**Expansin-A2 (EXPA2), Arabidopsis thaliana**

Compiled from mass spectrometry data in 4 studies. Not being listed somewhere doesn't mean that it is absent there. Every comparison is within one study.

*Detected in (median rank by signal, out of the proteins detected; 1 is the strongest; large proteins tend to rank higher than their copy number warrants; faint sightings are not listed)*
- seedling	no. 2800 of 5900 (2 studies, 2100 to 3400)

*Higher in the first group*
- seeds of Arabidopsis thaliana Col-0 | 26 h vs 6 h after imbibition | 5.9-fold (n=3)
- seeds of Arabidopsis thaliana accession Col-0 | imbibed (48 h) vs after-ripened seeds, monosomal fraction | quantified only in Col IM mono (n=3)

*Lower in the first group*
- seeds of Arabidopsis thaliana Col-0 | 48 h vs 26 h after imbibition | 5.6-fold (n=3)
- seeds of Arabidopsis thaliana accession Cvi-0 vs seeds of Arabidopsis thaliana accession Col-0 | Cvi-0 vs Col-0, imbibed seeds, monosomal fraction | 6.6-fold (n=3)